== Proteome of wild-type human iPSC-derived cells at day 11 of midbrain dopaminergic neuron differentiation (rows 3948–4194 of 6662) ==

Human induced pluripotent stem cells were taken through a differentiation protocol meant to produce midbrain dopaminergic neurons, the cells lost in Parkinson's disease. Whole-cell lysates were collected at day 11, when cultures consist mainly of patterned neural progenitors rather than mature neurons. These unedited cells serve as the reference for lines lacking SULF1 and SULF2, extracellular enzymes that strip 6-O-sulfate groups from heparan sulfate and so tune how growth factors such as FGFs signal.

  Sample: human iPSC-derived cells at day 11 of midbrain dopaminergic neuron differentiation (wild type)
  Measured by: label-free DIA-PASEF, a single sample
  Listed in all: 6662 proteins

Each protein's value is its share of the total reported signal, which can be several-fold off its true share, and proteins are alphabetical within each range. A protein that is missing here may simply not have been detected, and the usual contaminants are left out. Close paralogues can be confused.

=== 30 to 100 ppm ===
{"symbol": "ACAA1", "description": "3-ketoacyl-CoA thiolase, peroxisomal"}
{"symbol": "ACBD5", "description": "Acyl-CoA-binding domain-containing protein 5"}
{"symbol": "ADPGK", "description": "ADP-dependent glucokinase"}
{"symbol": "AKAP17A", "description": "A-kinase anchor protein 17A"}
{"symbol": "AKT1S1", "description": "Proline-rich AKT1 substrate 1"}
{"symbol": "ANO6", "description": "Anoctamin-6"}
{"symbol": "ARG2", "description": "Arginase-2, mitochondrial"}
{"symbol": "ARHGAP10", "description": "Rho GTPase-activating protein 10"}
{"symbol": "ARHGAP12", "description": "Rho GTPase-activating protein 12"}
{"symbol": "ARHGAP32", "description": "Rho GTPase-activating protein 32"}
{"symbol": "ATP13A1", "description": "Endoplasmic reticulum transmembrane helix translocase"}
{"symbol": "BAG2", "description": "BAG family molecular chaperone regulator 2"}
{"symbol": "BAZ1A", "description": "Bromodomain adjacent to zinc finger domain protein 1A"}
{"symbol": "BCAT2", "description": "Branched-chain-amino-acid aminotransferase, mitochondrial"}
{"symbol": "BIRC6", "description": "Dual E2 ubiquitin-conjugating enzyme/E3 ubiquitin-protein ligase BIRC6"}
{"symbol": "BLOC1S3", "description": "Biogenesis of lysosome-related organelles complex 1 subunit 3"}
{"symbol": "BPTF", "description": "Nucleosome-remodeling factor subunit BPTF"}
{"symbol": "C12orf57", "description": "Protein C10"}
{"symbol": "CBL", "description": "E3 ubiquitin-protein ligase CBL"}
{"symbol": "CCNB1", "description": "G2/mitotic-specific cyclin-B1"}
{"symbol": "CDK7", "description": "Cyclin-dependent kinase 7"}
{"symbol": "CEP170", "description": "Centrosomal protein of 170 kDa"}
{"symbol": "CEP76", "description": "Centrosomal protein of 76 kDa"}
{"symbol": "CES1", "description": "Liver carboxylesterase 1"}
{"symbol": "CFAP410", "description": "Cilia- and flagella-associated protein 410"}
{"symbol": "CHEK1", "description": "Serine/threonine-protein kinase Chk1"}
{"symbol": "CIAO2A", "description": "Cytosolic iron-sulfur assembly component 2A"}
{"symbol": "CLDN6", "description": "Claudin-6"}
{"symbol": "CLN5", "description": "Bis(monoacylglycero)phosphate synthase CLN5"}
{"symbol": "CMTR1", "description": "Cap-specific mRNA (nucleoside-2'-O-)-methyltransferase 1"}
{"symbol": "COG2", "description": "Conserved oligomeric Golgi complex subunit 2"}
{"symbol": "COG6", "description": "Conserved oligomeric Golgi complex subunit 6"}
{"symbol": "COG8", "description": "Conserved oligomeric Golgi complex subunit 8"}
{"symbol": "COLGALT2", "description": "Procollagen galactosyltransferase 2"}
{"symbol": "COMMD2", "description": "COMM domain-containing protein 2"}
{"symbol": "COMMD4", "description": "COMM domain-containing protein 4"}
{"symbol": "COMMD6", "description": "COMM domain-containing protein 6"}
{"symbol": "COMMD8", "description": "COMM domain-containing protein 8"}
{"symbol": "COQ3", "description": "Ubiquinone biosynthesis O-methyltransferase, mitochondrial"}
{"symbol": "CRBN", "description": "Protein cereblon"}
{"symbol": "CXXC1", "description": "CXXC-type zinc finger protein 1"}
{"symbol": "CYB5A", "description": "Cytochrome b5"}
{"symbol": "CYP20A1", "description": "Cytochrome P450 20A1"}
{"symbol": "CYP27A1", "description": "Sterol 26-hydroxylase, mitochondrial"}
{"symbol": "DCTN5", "description": "Dynactin subunit 5"}
{"symbol": "DENND4C", "description": "DENN domain-containing protein 4C"}
{"symbol": "DHODH", "description": "Dihydroorotate dehydrogenase (quinone), mitochondrial"}
{"symbol": "DIS3L2", "description": "DIS3-like exonuclease 2"}
{"symbol": "DLK1", "description": "Protein delta homolog 1"}
{"symbol": "EARS2", "description": "Nondiscriminating glutamyl-tRNA synthetase EARS2, mitochondrial"}
{"symbol": "ENDOG", "description": "Endonuclease G, mitochondrial"}
{"symbol": "EPDR1", "description": "Mammalian ependymin-related protein 1"}
{"symbol": "EYA3", "description": "Protein phosphatase EYA3"}
{"symbol": "FADS1", "description": "Acyl-CoA (8-3)-desaturase"}
{"symbol": "FBXL15", "description": "F-box/LRR-repeat protein 15"}
{"symbol": "FCF1", "description": "rRNA-processing protein FCF1 homolog"}
{"symbol": "FER", "description": "Tyrosine-protein kinase Fer"}
{"symbol": "FMNL2", "description": "Formin-like protein 2"}
{"symbol": "FN3KRP", "description": "Ketosamine-3-kinase"}
{"symbol": "FNBP1L", "description": "Formin-binding protein 1-like"}
{"symbol": "FSD1", "description": "Fibronectin type III and SPRY domain-containing protein 1"}
{"symbol": "FZD7", "description": "Frizzled-7"}
{"symbol": "GADD45GIP1", "description": "Large ribosomal subunit protein mL64"}
{"symbol": "GEMIN2", "description": "Gem-associated protein 2"}
{"symbol": "GFOD2", "description": "Glucose-fructose oxidoreductase domain-containing protein 2"}
{"symbol": "GMPPA", "description": "Mannose-1-phosphate guanylyltransferase regulatory subunit alpha"}
{"symbol": "GOPC", "description": "Golgi-associated PDZ and coiled-coil motif-containing protein"}
{"symbol": "GPC1", "description": "Glypican-1"}
{"symbol": "GRN", "description": "Progranulin"}
{"symbol": "GTF2H2/GTF2H2C", "description": "General transcription factor IIH subunit 2"}
{"symbol": "HACL1", "description": "2-hydroxyacyl-CoA lyase 1"}
{"symbol": "HAGH", "description": "Hydroxyacylglutathione hydrolase, mitochondrial"}
{"symbol": "HDAC7", "description": "Histone deacetylase 7"}
{"symbol": "HES1", "description": "Transcription factor HES-1"}
{"symbol": "HOMEZ", "description": "Homeobox and leucine zipper protein Homez"}
{"symbol": "HSPA14", "description": "Heat shock 70 kDa protein 14"}
{"symbol": "IFT172", "description": "Intraflagellar transport protein 172 homolog"}
{"symbol": "ISY1", "description": "Pre-mRNA-splicing factor ISY1 homolog"}
{"symbol": "KIFBP", "description": "KIF-binding protein"}
{"symbol": "KLHL14", "description": "Kelch-like protein 14"}
{"symbol": "LANCL2", "description": "LanC-like protein 2"}
{"symbol": "LGALS3", "description": "Galectin-3"}
{"symbol": "LGALS8", "description": "Galectin-8"}
{"symbol": "LIMA1", "description": "LIM domain and actin-binding protein 1"}
{"symbol": "LSAMP", "description": "Limbic system-associated membrane protein"}
{"symbol": "MAIP1", "description": "m-AAA protease-interacting protein 1, mitochondrial"}
{"symbol": "MAP6", "description": "Microtubule-associated protein 6"}
{"symbol": "MED11", "description": "Mediator of RNA polymerase II transcription subunit 11"}
{"symbol": "MED14", "description": "Mediator of RNA polymerase II transcription subunit 14"}
{"symbol": "METTL14", "description": "N(6)-adenosine-methyltransferase non-catalytic subunit METTL14"}
{"symbol": "MFN1", "description": "Mitofusin-1"}
{"symbol": "MFN2", "description": "Mitofusin-2"}
{"symbol": "MIPEP", "description": "Mitochondrial intermediate peptidase"}
{"symbol": "MPRIP", "description": "Myosin phosphatase Rho-interacting protein"}
{"symbol": "MRPL53", "description": "Large ribosomal subunit protein mL53"}
{"symbol": "MRPS15", "description": "Small ribosomal subunit protein uS15m"}
{"symbol": "MRPS5", "description": "Small ribosomal subunit protein uS5m"}
{"symbol": "MSTO1", "description": "Protein misato homolog 1"}
{"symbol": "MTMR6", "description": "Phosphatidylinositol-3,5-bisphosphate 3-phosphatase MTMR6"}
{"symbol": "MTNAP1", "description": "Mitochondrial nucleoid-associated protein 1"}
{"symbol": "MVB12B", "description": "Multivesicular body subunit 12B"}
{"symbol": "MYADM", "description": "Myeloid-associated differentiation marker"}
{"symbol": "NAB2", "description": "NGFI-A-binding protein 2"}
{"symbol": "NADSYN1", "description": "Glutamine-dependent NAD(+) synthetase"}
{"symbol": "NAF1", "description": "H/ACA ribonucleoprotein complex non-core subunit NAF1"}
{"symbol": "NAGLU", "description": "Alpha-N-acetylglucosaminidase"}
{"symbol": "NAT14", "description": "Probable N-acetyltransferase 14"}
{"symbol": "NDC1", "description": "Nucleoporin NDC1"}
{"symbol": "NEDD1", "description": "Protein NEDD1"}
{"symbol": "NIBAN2", "description": "Protein Niban 2"}
{"symbol": "NRDC", "description": "Nardilysin"}
{"symbol": "NRF1", "description": "Nuclear respiratory factor 1"}
{"symbol": "NT5C", "description": "5'(3')-deoxyribonucleotidase, cytosolic type"}
{"symbol": "NTHL1", "description": "Endonuclease III-like protein 1"}
{"symbol": "NUCKS1", "description": "Nuclear ubiquitous casein and cyclin-dependent kinase substrate 1"}
{"symbol": "NUP58", "description": "Nucleoporin p58/p45"}
{"symbol": "OLFML3", "description": "Olfactomedin-like protein 3"}
{"symbol": "OSBPL2", "description": "Oxysterol-binding protein-related protein 2"}
{"symbol": "PALM2AKAP2", "description": "PALM2-AKAP2 fusion protein"}
{"symbol": "PAMR1", "description": "Inactive serine protease PAMR1"}
{"symbol": "PEX14", "description": "Peroxisomal membrane protein PEX14"}
{"symbol": "PLEKHO2", "description": "Pleckstrin homology domain-containing family O member 2"}
{"symbol": "POLDIP2", "description": "Polymerase delta-interacting protein 2"}
{"symbol": "POLR1B", "description": "DNA-directed RNA polymerase I subunit RPA2"}
{"symbol": "POLR1G", "description": "DNA-directed RNA polymerase I subunit RPA34"}
{"symbol": "PPCDC", "description": "Phosphopantothenoylcysteine decarboxylase"}
{"symbol": "PPP1R11", "description": "E3 ubiquitin-protein ligase PPP1R11"}
{"symbol": "PRKAR2B", "description": "cAMP-dependent protein kinase type II-beta regulatory subunit"}
{"symbol": "PYCR3", "description": "Pyrroline-5-carboxylate reductase 3"}
{"symbol": "RAB11FIP1", "description": "Rab11 family-interacting protein 1"}
{"symbol": "RAB3GAP1", "description": "Rab3 GTPase-activating protein catalytic subunit"}
{"symbol": "RAB5B", "description": "Ras-related protein Rab-5B"}
{"symbol": "RAD18", "description": "E3 ubiquitin-protein ligase RAD18"}
{"symbol": "RALGAPA1", "description": "Ral GTPase-activating protein subunit alpha-1"}
{"symbol": "RBBP5", "description": "Retinoblastoma-binding protein 5"}
{"symbol": "REXO4", "description": "RNA exonuclease 4"}
{"symbol": "RNF25", "description": "E3 ubiquitin-protein ligase RNF25"}
{"symbol": "RNPC3", "description": "RNA-binding region-containing protein 3"}
{"symbol": "SARS2", "description": "Serine--tRNA ligase, mitochondrial"}
{"symbol": "SCML2", "description": "Sex comb on midleg-like protein 2"}
{"symbol": "SERPINE2", "description": "Glia-derived nexin"}
{"symbol": "SHISA2", "description": "Protein shisa-2 homolog"}
{"symbol": "SKA2", "description": "Spindle and kinetochore-associated protein 2"}
{"symbol": "SLAIN1", "description": "SLAIN motif-containing protein 1"}
{"symbol": "SLAIN2", "description": "SLAIN motif-containing protein 2"}
{"symbol": "SLC30A9", "description": "Proton-coupled zinc antiporter SLC30A9, mitochondrial"}
{"symbol": "SMAD4", "description": "Mothers against decapentaplegic homolog 4"}
{"symbol": "SMYD5", "description": "Protein-lysine N-trimethyltransferase SMYD5"}
{"symbol": "SPECC1", "description": "Cytospin-B"}
{"symbol": "SURF1", "description": "Surfeit locus protein 1"}
{"symbol": "TAF1C", "description": "TATA box-binding protein-associated factor RNA polymerase I subunit C"}
{"symbol": "TAF9", "description": "Transcription initiation factor TFIID subunit 9"}
{"symbol": "TBC1D22A", "description": "TBC1 domain family member 22A"}
{"symbol": "TBCEL", "description": "Tubulin-specific chaperone cofactor E-like protein"}
{"symbol": "TFIP11", "description": "Tuftelin-interacting protein 11"}
{"symbol": "TGFBR1", "description": "TGF-beta receptor type-1"}
{"symbol": "THOC1", "description": "THO complex subunit 1"}
{"symbol": "TIGD2", "description": "Tigger transposable element-derived protein 2"}
{"symbol": "TIMELESS", "description": "Protein timeless homolog"}
{"symbol": "TLE5", "description": "TLE family member 5"}
{"symbol": "TMBIM6", "description": "Bax inhibitor 1"}
{"symbol": "TP53BP2", "description": "Apoptosis-stimulating of p53 protein 2"}
{"symbol": "TRAPPC4", "description": "Trafficking protein particle complex subunit 4"}
{"symbol": "TRAPPC9", "description": "Trafficking protein particle complex subunit 9"}
{"symbol": "TRIM27", "description": "Zinc finger protein RFP"}
{"symbol": "TSC22D1", "description": "TSC22 domain family protein 1"}
{"symbol": "TSSC4", "description": "U5 small nuclear ribonucleoprotein TSSC4"}
{"symbol": "TUFT1", "description": "Tuftelin"}
{"symbol": "TYW1", "description": "S-adenosyl-L-methionine-dependent tRNA 4-demethylwyosine synthase TYW1"}
{"symbol": "UBL4A", "description": "Ubiquitin-like protein 4A"}
{"symbol": "UBR1", "description": "E3 ubiquitin-protein ligase UBR1"}
{"symbol": "UQCC2", "description": "Ubiquinol-cytochrome c reductase complex assembly factor 2"}
{"symbol": "URI1", "description": "Unconventional prefoldin RPB5 interactor 1"}
{"symbol": "USP42", "description": "Ubiquitin carboxyl-terminal hydrolase 42"}
{"symbol": "UTP15", "description": "U3 small nucleolar RNA-associated protein 15 homolog"}
{"symbol": "UTP6", "description": "U3 small nucleolar RNA-associated protein 6 homolog"}
{"symbol": "VPS37C", "description": "Vacuolar protein sorting-associated protein 37C"}
{"symbol": "VPS45", "description": "Vacuolar protein sorting-associated protein 45"}
{"symbol": "WASL", "description": "Actin nucleation-promoting factor WASL"}
{"symbol": "WFIKKN1", "description": "WAP, Kazal, immunoglobulin, Kunitz and NTR domain-containing protein 1"}
{"symbol": "WRNIP1", "description": "ATPase WRNIP1"}
{"symbol": "XIAP", "description": "E3 ubiquitin-protein ligase XIAP"}
{"symbol": "ZC3H13", "description": "Zinc finger CCCH domain-containing protein 13"}
{"symbol": "ZIC2", "description": "Zinc finger protein ZIC 2"}
{"symbol": "ZNF281", "description": "Zinc finger protein 281"}
{"symbol": "ZNF579", "description": "Zinc finger protein 579"}
{"symbol": "ZNF598", "description": "E3 ubiquitin-protein ligase ZNF598"}
{"symbol": "ZNF724", "description": "Zinc finger protein 724"}
{"symbol": "ZNF8", "description": "Zinc finger protein 8"}

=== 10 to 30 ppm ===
{"gene_name": "ALG1", "protein": "Chitobiosyldiphosphodolichol beta-mannosyltransferase"}
{"gene_name": "ALS2", "protein": "Alsin"}
{"gene_name": "ARFGEF3", "protein": "Brefeldin A-inhibited guanine nucleotide-exchange protein 3"}
{"gene_name": "ARMC10", "protein": "Armadillo repeat-containing protein 10"}
{"gene_name": "ARMCX3", "protein": "Armadillo repeat-containing X-linked protein 3"}
{"gene_name": "ATXN3", "protein": "Ataxin-3"}
{"gene_name": "CARMIL1", "protein": "F-actin-uncapping protein LRRC16A"}
{"gene_name": "CCZ1B/CCZ1", "protein": "Vacuolar fusion protein CCZ1 homolog B"}
{"gene_name": "CERT1", "protein": "Ceramide transfer protein"}
{"gene_name": "CHEK2", "protein": "Serine/threonine-protein kinase Chk2"}
{"gene_name": "CSNK1D", "protein": "Casein kinase I isoform delta"}
{"gene_name": "DAP3", "protein": "Small ribosomal subunit protein mS29"}
{"gene_name": "DOHH", "protein": "Deoxyhypusine hydroxylase"}
{"gene_name": "EMC4", "protein": "ER membrane protein complex subunit 4"}
{"gene_name": "FBXW8", "protein": "F-box/WD repeat-containing protein 8"}
{"gene_name": "GAK", "protein": "Cyclin-G-associated kinase"}
{"gene_name": "GNPAT", "protein": "Dihydroxyacetone phosphate acyltransferase"}
{"gene_name": "HDGFL3", "protein": "Hepatoma-derived growth factor-related protein 3"}
{"gene_name": "LMAN2L", "protein": "VIP36-like protein"}
{"gene_name": "MAGI1", "protein": "Membrane-associated guanylate kinase, WW and PDZ domain-containing protein 1"}
{"gene_name": "MED17", "protein": "Mediator of RNA polymerase II transcription subunit 17"}
{"gene_name": "MRPL15", "protein": "Large ribosomal subunit protein uL15m"}
{"gene_name": "MRPL9", "protein": "Large ribosomal subunit protein bL9m"}
{"gene_name": "MRPS2", "protein": "Small ribosomal subunit protein uS2m"}
{"gene_name": "MTMR2", "protein": "Phosphatidylinositol-3,5-bisphosphate 3-phosphatase MTMR2"}
{"gene_name": "N4BP2", "protein": "NEDD4-binding protein 2"}
{"gene_name": "NFS1", "protein": "Cysteine desulfurase"}
{"gene_name": "P3H4", "protein": "Endoplasmic reticulum protein SC65"}
{"gene_name": "PASK", "protein": "PAS domain-containing serine/threonine-protein kinase"}
{"gene_name": "PAWR", "protein": "PRKC apoptosis WT1 regulator protein"}
{"gene_name": "PEX11B", "protein": "Peroxisomal membrane protein 11B"}
{"gene_name": "PPP6R2", "protein": "Serine/threonine-protein phosphatase 6 regulatory subunit 2"}
{"gene_name": "PRMT7", "protein": "Protein arginine N-methyltransferase 7"}
{"gene_name": "RABIF", "protein": "Guanine nucleotide exchange factor MSS4"}
{"gene_name": "RAPGEF1", "protein": "Rap guanine nucleotide exchange factor 1"}
{"gene_name": "RNF181", "protein": "E3 ubiquitin-protein ligase RNF181"}
{"gene_name": "RPAP1", "protein": "RNA polymerase II-associated protein 1"}
{"gene_name": "SLC39A10", "protein": "Zinc transporter ZIP10"}
{"gene_name": "SLC6A8", "protein": "Sodium- and chloride-dependent creatine transporter 1"}
{"gene_name": "SLIT2", "protein": "Slit homolog 2 protein"}
{"gene_name": "SPG11", "protein": "Spatacsin"}
{"gene_name": "SPG21", "protein": "Maspardin"}
{"gene_name": "STON1", "protein": "Stonin-1"}
{"gene_name": "STX16", "protein": "Syntaxin-16"}
{"gene_name": "SULF1", "protein": "Extracellular sulfatase Sulf-1"}
{"gene_name": "SUMF1", "protein": "Formylglycine-generating enzyme"}
{"gene_name": "TCEA2", "protein": "Transcription elongation factor A protein 2"}
{"gene_name": "TES", "protein": "Testin"}
{"gene_name": "TGFB2", "protein": "Transforming growth factor beta-2 proprotein"}
{"gene_name": "TM9SF1", "protein": "Transmembrane 9 superfamily member 1"}
{"gene_name": "TMX4", "protein": "Thioredoxin-related transmembrane protein 4"}
{"gene_name": "TNFAIP8", "protein": "Tumor necrosis factor alpha-induced protein 8"}
{"gene_name": "TRIP6", "protein": "Thyroid receptor-interacting protein 6"}
{"gene_name": "TSC22D2", "protein": "TSC22 domain family protein 2"}
{"gene_name": "VEZF1", "protein": "Vascular endothelial zinc finger 1"}
{"gene_name": "VTI1B", "protein": "Vesicle transport through interaction with t-SNAREs homolog 1B"}
{"gene_name": "ZFY/ZFX", "protein": "Zinc finger Y-chromosomal protein"}
{"gene_name": "ZNF629", "protein": "Zinc finger protein 629"}